OPALIN, Opalin, Homo sapiens

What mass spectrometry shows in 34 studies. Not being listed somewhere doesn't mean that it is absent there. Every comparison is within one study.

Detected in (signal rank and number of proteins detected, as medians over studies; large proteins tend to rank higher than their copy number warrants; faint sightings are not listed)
  cerebral cortex: rank 810 of 5500 (5 studies, 420 to 1700)
  entorhinal cortex: rank 880 of 4800 (1 study)
  white matter: rank 720 of 3100 (4 studies, 270 to 1400)
  sensorimotor cortex: rank 750 of 3200 (1 study)
  premotor cortex: rank 830 of 3700 (1 study)
  hippocampus: rank 920 of 4100 (4 studies, 730 to 1800)
  perirhinal cortex: rank 1100 of 4900 (1 study)
  middle temporal gyrus: rank 880 of 3200 (1 study)
  CA1 region of hippocampus: rank 1400 of 5300 (1 study)
  frontal cortex: rank 1000 of 2600 (4 studies, 640 to 1300)
  temporal cortex: rank 1500 of 5300 (1 study)
  parietal cortex: rank 1300 of 3700 (1 study)
  brain: rank 1700 of 4700 (5 studies, 520 to 4000)
  motor cortex: rank 1500 of 3000 (1 study)
  occipital cortex: rank 1600 of 3800 (1 study)
  temporal lobe: rank 1800 of 3800 (1 study)
  substantia nigra: rank 2100 of 5000 (2 studies, 1100 to 3100)
  high-grade glioma: rank 2100 of 4600 (1 study)
  olfactory bulb: rank 1800 of 3300 (1 study)
  prefrontal cortex: rank 2300 of 5000 (2 studies, 860 to 3700)
  cerebellum: rank 2100 of 3800 (3 studies, 1000 to 2600)
  brainstem: rank 2400 of 4000 (1 study)

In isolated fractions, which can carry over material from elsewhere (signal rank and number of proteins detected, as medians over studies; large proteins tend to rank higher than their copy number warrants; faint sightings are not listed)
  brain white matter, myelin: rank 260 of 4600 (1 study)
  hippocampus, RIPA buffer extract: rank 420 of 4200 (1 study)
  white matter, extracellular vesicles: rank 690 of 3500 (1 study)
  cerebral cortex, synaptoneurosomes: rank 1500 of 5400 (1 study)
  angular gyrus, sarkosyl-insoluble fraction: rank 1900 of 7500 (1 study)

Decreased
  MS chronic inactive lesion vs control white matter [laser-microdissected formalin-fixed post-mortem human brain tissue]: 70-fold (n=3)
  MS chronic inactive lesion vs MS periplaque white matter [laser-microdissected formalin-fixed post-mortem human brain tissue]: 45-fold (n=3)

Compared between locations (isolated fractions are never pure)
  isolated cerebral vessels vs bulk cortical tissue [cortical brain tissue of healthy adult humans]: 32-fold lower (n=4)
  white matter vs cortex in control brain [laser-microdissected formalin-fixed post-mortem human brain tissue]: 7.7-fold higher (n=3)